== AMBRA1-FLAG interaction partners in human CHLA-06 ATRT cells treated with pevonedistat ==

CHLA-06 atypical teratoid rhabdoid tumour cells expressing FLAG-AMBRA1 or FLAG alone were exposed to the neddylation inhibitor pevonedistat (MLN4924) before anti-FLAG purification. Blocking neddylation inactivates cullin-RING ubiquitin ligases, including the CUL4–DDB1 ligase for which AMBRA1 is a substrate receptor.

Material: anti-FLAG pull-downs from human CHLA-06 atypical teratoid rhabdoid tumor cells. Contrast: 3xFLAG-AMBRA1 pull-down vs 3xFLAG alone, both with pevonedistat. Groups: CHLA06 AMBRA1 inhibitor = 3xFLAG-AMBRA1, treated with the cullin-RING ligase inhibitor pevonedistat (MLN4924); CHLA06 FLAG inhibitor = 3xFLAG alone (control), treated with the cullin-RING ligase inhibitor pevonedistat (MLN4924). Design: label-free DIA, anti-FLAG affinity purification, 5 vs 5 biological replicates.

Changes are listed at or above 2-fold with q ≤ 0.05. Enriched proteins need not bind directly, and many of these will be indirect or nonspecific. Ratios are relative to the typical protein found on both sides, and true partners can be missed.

Of 3093 proteins compared, 105 were enriched.

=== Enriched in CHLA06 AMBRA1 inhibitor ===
Gene name	Protein id	Name	Fold change
AMBRA1	Q9C0C7	Activating molecule in BECN1-regulated autophagy protein 1	1300-fold
DDA1	Q9BW61	DET1- and DDB1-associated protein 1	120-fold
DDB1	Q16531	DNA damage-binding protein 1	40-fold
BAG2	O95816	BAG family molecular chaperone regulator 2	32-fold
NEK9	Q8TD19	Serine/threonine-protein kinase Nek9	17-fold
CUL4A	Q13619	Cullin-4A	16-fold
FAM83H	Q6ZRV2	Protein FAM83H	14-fold
CUL4B	Q13620	Cullin-4B	7.3-fold
DYNLL2	Q96FJ2	Dynein light chain 2, cytoplasmic	7.2-fold
STUB1	Q9UNE7	E3 ubiquitin-protein ligase CHIP	5.5-fold
MYH14	Q7Z406	Myosin-14	5.4-fold
ELOB	Q15370	Elongin-B	5.1-fold
NMNAT1	Q9HAN9	Nicotinamide/nicotinic acid mononucleotide adenylyltransferase 1	5-fold
ELOC	Q15369	Elongin-C	4.9-fold
TRIOBP	Q9H2D6	TRIO and F-actin-binding protein	4.4-fold
SEC16A	O15027	Protein transport protein Sec16A	4.2-fold
LPCAT4	Q643R3	Lysophospholipid acyltransferase LPCAT4	3.9-fold
DYNLL1/DYNLL2	P63167	Dynein light chain 1, cytoplasmic	3.9-fold
DNAJB1	P25685	DnaJ homolog subfamily B member 1	3.7-fold
HSPA8	P11142	Heat shock cognate 71 kDa protein	3.6-fold
AKAP8L	Q9ULX6	A-kinase anchor protein 8-like	3.4-fold
DNAJA3	Q96EY1	DnaJ homolog subfamily A member 3, mitochondrial	3.3-fold
TUFM	P49411	Elongation factor Tu, mitochondrial	3.2-fold
HSPA2	P54652	Heat shock-related 70 kDa protein 2	3.2-fold
RBX1	P62877	E3 ubiquitin-protein ligase RBX1	3.1-fold
KIAA0232	Q92628	Uncharacterized protein KIAA0232	3-fold
GAA	P10253	Lysosomal alpha-glucosidase	3-fold
ENC1	O14682	Ectoderm-neural cortex protein 1	3-fold
APRT	P07741	Adenine phosphoribosyltransferase	3-fold
CUL7	Q14999	Cullin-7	2.9-fold
LRRC42	Q9Y546	Leucine-rich repeat-containing protein 42	2.9-fold
ARL4C	P56559	ADP-ribosylation factor-like protein 4C	2.9-fold
COPS6	Q7L5N1	COP9 signalosome complex subunit 6	2.8-fold
CCND2	P30279	G1/S-specific cyclin-D2	2.8-fold
SACM1L	Q9NTJ5	Phosphatidylinositol-3-phosphatase SAC1	2.8-fold
GPS1	Q13098	COP9 signalosome complex subunit 1	2.8-fold
DNAJC7	Q99615	DnaJ homolog subfamily C member 7	2.7-fold
TRAPPC3	O43617	Trafficking protein particle complex subunit 3	2.7-fold
MLF2	Q15773	Myeloid leukemia factor 2	2.7-fold
TPP1	O14773	Tripeptidyl-peptidase 1	2.7-fold
KLHDC2	Q9Y2U9	Kelch domain-containing protein 2	2.7-fold
MAGED1	Q9Y5V3	Melanoma-associated antigen D1	2.6-fold
LONP1	P36776	Lon protease homolog, mitochondrial	2.6-fold
IMPDH1	P20839	Inosine-5'-monophosphate dehydrogenase 1	2.6-fold
COQ8B	Q96D53	Atypical kinase COQ8B, mitochondrial	2.6-fold
OAS2	P29728	2'-5'-oligoadenylate synthase 2	2.6-fold
HSPA1L	P34931	Heat shock 70 kDa protein 1-like	2.5-fold
ATP5F1E/ATP5F1EP2	P56381	ATP synthase F(1) complex subunit epsilon, mitochondrial	2.5-fold
EMD	P50402	Emerin	2.5-fold
AIFM1	O95831	Apoptosis-inducing factor 1, mitochondrial	2.5-fold
ISG15	P05161	Ubiquitin-like protein ISG15	2.5-fold
SATB2	Q9UPW6	DNA-binding protein SATB2	2.4-fold
CCT8	P50990	T-complex protein 1 subunit theta	2.4-fold
IMPDH2	P12268	Inosine-5'-monophosphate dehydrogenase 2	2.4-fold
UQCR10	Q9UDW1	Cytochrome b-c1 complex subunit 9	2.4-fold
MTMR14	Q8NCE2	Phosphatidylinositol-3,5-bisphosphate 3-phosphatase MTMR14	2.3-fold
COPS2	P61201	COP9 signalosome complex subunit 2	2.3-fold
SLC25A10	Q9UBX3	Mitochondrial dicarboxylate carrier	2.3-fold
SAMM50	Q9Y512	Sorting and assembly machinery component 50 homolog	2.3-fold
LACTB	P83111	Serine beta-lactamase-like protein LACTB, mitochondrial	2.3-fold
TCP1	P17987	T-complex protein 1 subunit alpha	2.3-fold
CCT2	P78371	T-complex protein 1 subunit beta	2.3-fold
CAD	P27708	Multifunctional protein CAD	2.3-fold
DNAJA4	Q8WW22	DnaJ homolog subfamily A member 4	2.3-fold
MAIP1	Q8WWC4	m-AAA protease-interacting protein 1, mitochondrial	2.3-fold
FBXO45	P0C2W1	F-box/SPRY domain-containing protein 1	2.3-fold
HSPA6	P17066	Heat shock 70 kDa protein 6	2.2-fold
ANAPC1	Q9H1A4	Anaphase-promoting complex subunit 1	2.2-fold
S100A16	Q96FQ6	Protein S100-A16	2.2-fold
AP1B1	Q10567	AP-1 complex subunit beta-1	2.2-fold
CCT6A	P40227	T-complex protein 1 subunit zeta	2.2-fold
COPS3	Q9UNS2	COP9 signalosome complex subunit 3	2.2-fold
CCT3	P49368	T-complex protein 1 subunit gamma	2.2-fold
TIMM8B	Q9Y5J9	Mitochondrial import inner membrane translocase subunit Tim8 B	2.2-fold
DNAJA1	P31689	DnaJ homolog subfamily A member 1	2.2-fold
PHKB	Q93100	Phosphorylase b kinase regulatory subunit beta	2.2-fold
CTSA	P10619	Lysosomal protective protein	2.1-fold
CCT4	P50991	T-complex protein 1 subunit delta	2.1-fold
WDR6	Q9NNW5	tRNA (34-2'-O)-methyltransferase regulator WDR6	2.1-fold
GTF2H3	Q13889	General transcription factor IIH subunit 3	2.1-fold
QSOX2	Q6ZRP7	Sulfhydryl oxidase 2	2.1-fold
MYCBP2	O75592	E3 ubiquitin-protein ligase MYCBP2	2.1-fold
CMSS1	Q9BQ75	Protein CMSS1	2.1-fold
NUDC	Q9Y266	Nuclear migration protein nudC	2.1-fold
AP3B2	Q13367	AP-3 complex subunit beta-2	2.1-fold
PFDN4	Q9NQP4	Prefoldin subunit 4	2.1-fold
DNAJA2	O60884	DnaJ homolog subfamily A member 2	2.1-fold
DDX51	Q8N8A6	ATP-dependent RNA helicase DDX51	2.1-fold
CCT7	Q99832	T-complex protein 1 subunit eta	2.1-fold
PPP2R2A	P63151	Serine/threonine-protein phosphatase 2A 55 kDa regulatory subunit B alpha isoform	2.1-fold
TAB3	Q8N5C8	TGF-beta-activated kinase 1 and MAP3K7-binding protein 3	2-fold
CHCHD6	Q9BRQ6	MICOS complex subunit MIC25	2-fold
UBR1	Q8IWV7	E3 ubiquitin-protein ligase UBR1	2-fold
CRYBG3	Q68DQ2	Very large A-kinase anchor protein	2-fold
PRDX6	P30041	Peroxiredoxin-6	2-fold
FASTKD5	Q7L8L6	FAST kinase domain-containing protein 5, mitochondrial	2-fold
PPFIBP1	Q86W92	Liprin-beta-1	2-fold
SLC25A13	Q9UJS0	Electrogenic aspartate/glutamate antiporter SLC25A13, mitochondrial	2-fold
TIMM23	O14925	Mitochondrial import inner membrane translocase subunit Tim23	2-fold
UBR5	O95071	E3 ubiquitin-protein ligase UBR5	2-fold
PPP1R12C	Q9BZL4	Protein phosphatase 1 regulatory subunit 12C	2-fold

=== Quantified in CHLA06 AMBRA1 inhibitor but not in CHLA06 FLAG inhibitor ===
Symbol	Accession	Description	Replicates detected
TERF2IP	Q9NYB0	Telomeric repeat-binding factor 2-interacting protein 1	4/5
SPSB1	Q96BD6	SPRY domain-containing SOCS box protein 1	5/5
LRRC28	Q86X40	Leucine-rich repeat-containing protein 28	4/5
ASB1	Q9Y576	Ankyrin repeat and SOCS box protein 1	5/5

DDA1, DDB1, CUL4A, CUL4B and RBX1 co-purify with AMBRA1, forming the CRL4 ligase. The SOCS-box receptors SPSB1 and ASB1 were detected only with the bait, alongside enriched elongin B and C, which are CUL5-type ligase components.